**At1g11330 G-type lectin S-receptor-like serine/threonine-protein kinase At1g11330 in Arabidopsis thaliana [Q9SXB8]**

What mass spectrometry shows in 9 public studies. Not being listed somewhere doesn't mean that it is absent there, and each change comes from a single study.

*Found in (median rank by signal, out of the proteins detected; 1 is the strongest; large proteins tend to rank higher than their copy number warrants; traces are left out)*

- seedling — #3900 of 5800 (1 study)

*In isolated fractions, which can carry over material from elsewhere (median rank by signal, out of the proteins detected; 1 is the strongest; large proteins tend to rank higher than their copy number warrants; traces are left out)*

- cultured cells, clathrin-coated vesicles — #260 of 3400 (1 study)

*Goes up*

- pNHP1 line vs wild type — leaves of 28-day-old Arabidopsis thaliana plants — 3.1-fold (n=3)
- pNHP2 line vs wild type — leaves of 28-day-old Arabidopsis thaliana plants — 2.7-fold (n=3)
- Cvi-0 vs Col-0, imbibed seeds, polysomal fraction — seeds of Arabidopsis thaliana accession Cvi-0 vs seeds of Arabidopsis thaliana accession Col-0 — 2.9-fold (n=3)
- snap33-1 mutant vs wild type — 12-day-old Arabidopsis thaliana seedlings — 3.6-fold (n=3)

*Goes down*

- imbibed (48 h) vs freshly harvested seeds, polysomal fraction — seeds of Arabidopsis thaliana accession Col-0 — 5.6-fold (n=3)
- carbon starvation vs control with carbon, in atg5 knockout — Arabidopsis thaliana plants — 10-fold (n=4)
- carbon starvation vs control with carbon, in atg7 knockout — Arabidopsis thaliana plants — 16-fold (n=4)

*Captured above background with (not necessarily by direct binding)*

- TurboID-YFP-LTI6b pull-down vs no-bait background control, in cesa3je5 — streptavidin pull-downs from 5-day-old Arabidopsis thaliana whole seedlings — quantified only in je5 LTI6b bait (n=3)
- TurboID-YFP-LTI6b pull-down vs untagged Col-0 background — streptavidin pull-downs from biotin-treated Col-0 seedlings expressing TurboID-YFP-LTI6b vs streptavidin pull-downs from biotin-treated Col-0 seedlings without TurboID construct — quantified only in LTI6b in Col-0 (n=3)
- TurboID-YFP-LTI6b pull-down vs untagged rhm1-1 background — streptavidin pull-downs from biotin-treated rhm1-1 mutant seedlings expressing TurboID-YFP-LTI6b vs streptavidin pull-downs from biotin-treated rhm1-1 mutant seedlings without TurboID construct — quantified only in LTI6b in rhm1-1 (n=3)
- TurboID-ROP6 pull-down vs TurboID-YFP alone, both mock-treated — streptavidin pull-downs from 7-day-old Arabidopsis thaliana seedlings expressing TurboID-Venus-ROP6 vs streptavidin pull-downs from 7-day-old Arabidopsis thaliana seedlings expressing TurboID-YFP — quantified only in ROP6 mock (n=3)
- TurboID-ROP6 pull-down vs TurboID-YFP alone, both IAA-treated — streptavidin pull-downs from 7-day-old Arabidopsis thaliana seedlings expressing TurboID-Venus-ROP6 vs streptavidin pull-downs from 7-day-old Arabidopsis thaliana seedlings expressing TurboID-YFP — 49-fold (n=3)
- NRL5-miniTurbo pull-down vs promoter-only YFP-miniTurbo, both on control plates — miniTurbo proximity-labelling pull-downs from Arabidopsis thaliana seedlings — 12-fold (n=6)
- NRL5-miniTurbo pull-down vs promoter-only YFP-miniTurbo, both under low water potential — miniTurbo proximity-labelling pull-downs from Arabidopsis thaliana seedlings — 13-fold (n=4)
- NRL5 P335L-miniTurbo pull-down vs promoter-only YFP-miniTurbo, both on control plates — miniTurbo proximity-labelling pull-downs from Arabidopsis thaliana seedlings — 10-fold (n=6)